Title: Polar metabolites in human B-cell lymphoma cell lines (HILIC LC-MS)

This page covers B-cell lymphoma lines outside the main lymphoma subtypes of a large cancer cell line encyclopedia, grown without treatment and extracted with cold 80% methanol. Polar metabolites were measured by targeted HILIC chromatography coupled to a triple-quadrupole mass spectrometer in positive mode. The lines were maintained in DMEM, IMDM or RPMI with fetal serum.

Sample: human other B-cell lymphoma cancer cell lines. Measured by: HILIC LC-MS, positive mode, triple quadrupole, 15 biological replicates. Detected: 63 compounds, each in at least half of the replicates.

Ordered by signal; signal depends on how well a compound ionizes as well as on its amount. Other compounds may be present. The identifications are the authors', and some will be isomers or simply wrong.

1. Proline
2. Choline
3. Betaine
4. Glutamic acid
5. Glutamine
6. CAR 2:0
7. Isoleucine
8. Leucine
9. Arginine
10. Creatine
11. Putrescine
12. Phenylalanine
13. Taurine
14. Butyrylcarnitine or Isobutyrylcarnitine
15. Gamma-butyrobetaine
16. Carnitine
17. Histidine
18. Hydroxyproline
19. Thiamine
20. Valine
21. Glycerophosphocholine
22. Asparagine
23. CAR 3:0
24. Ornithine
25. Aspartic acid
26. Alanine
27. Threonine
28. Nicotinamide
29. Creatinine
30. Pyroglutamic acid
31. Tryptophan
32. Serine
33. Valerylcarnitine or Isovalerylcarnitine or 2-Methylbutyroylcarnitine
34. GABA
35. Symmetric dimethylarginine or Asymmetric dimethylarginine
36. Methionine
37. Tyrosine
38. 2'-Deoxycytidine
39. Allantoin
40. Adenosine
41. Dimethylglycine
42. beta-Alanine
43. CAR 16:0
44. Citrulline
45. Glycine
46. CAR 3:0;DC
47. CAR 6:0
48. Carnosine
49. Methionine sulfoxide
50. CAR 18:1
51. S-Adenosylhomocysteine
52. CAR 14:0
53. Xanthosine
54. NMMA
55. CAR 18:0
56. Serotonin
57. 2'-Deoxyadenosine
58. Thymidine
59. Acetylglycine
60. Sarcosine
61. CAR 20:4
62. Heptanoylcarnitine
63. 5-Hydroxyindoleacetic acid

Proline, choline and betaine give the highest signals, with glutamate, glutamine and acetylcarnitine next. Deoxynucleosides such as 2'-deoxycytidine, 2'-deoxyadenosine and thymidine are detected at low levels, as expected for rapidly dividing cells. Rankings mix abundance with ionization efficiency and medium composition.